Microfibril associated protein 4 (MFAP4) in Sus scrofa

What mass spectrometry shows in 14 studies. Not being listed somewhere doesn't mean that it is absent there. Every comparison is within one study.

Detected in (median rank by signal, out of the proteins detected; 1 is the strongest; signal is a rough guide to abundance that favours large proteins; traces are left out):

- artery | rank 35 of 2100 (1 study)
- lung | rank 130 of 4600 (1 study)
- breast | rank 110 of 2200 (1 study)
- lung lower lobe | rank 160 of 3200 (1 study)
- lung | rank 190 of 4200 (2 studies, 100 to 280)
- lung upper lobe | rank 230 of 2900 (1 study)
- small intestine submucosa | rank 350 of 1300 (1 study)
- blood plasma | rank 310 of 1000 (1 study)
- longissimus dorsi muscle | rank 780 of 5100 (1 study)
- vocal fold | rank 520 of 1600 (1 study)
- heart left ventricle | rank 730 of 2400 (2 studies, 640 to 820)
- pancreas | rank 2200 of 6000 (1 study)

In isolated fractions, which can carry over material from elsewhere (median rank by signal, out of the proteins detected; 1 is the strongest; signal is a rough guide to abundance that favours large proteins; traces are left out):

- artery, decellularized extracellular matrix | rank 34 of 2400 (1 study)
- breast, decellularized extracellular matrix | rank 73 of 1300 (1 study)
- heart, extracellular matrix | rank 63 of 530 (1 study)
- stomach, decellularized extracellular matrix | rank 42 of 190 (1 study)
- small intestine, decellularized extracellular matrix | rank 86 of 320 (1 study)

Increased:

- blood plasma of female Yorkshire pigs depleted of abundant proteins, 36 h into the experiment; abdominal sepsis with early APRV vs sham laparotomy: 1.9x (n=4)

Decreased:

- longissimus dorsi muscle of large-body Lijiang pigs; 6 months vs 0 months old, large-body Lijiang pigs: 4.1x (n=3)
- longissimus dorsi muscle of small-body Lijiang pigs; 6 months vs 0 months old, small-body Lijiang pigs: 3.7x (n=3)
- decellularized stomach extracellular matrix from pigs; adult pig vs piglet source tissue: 2.7x (n=3)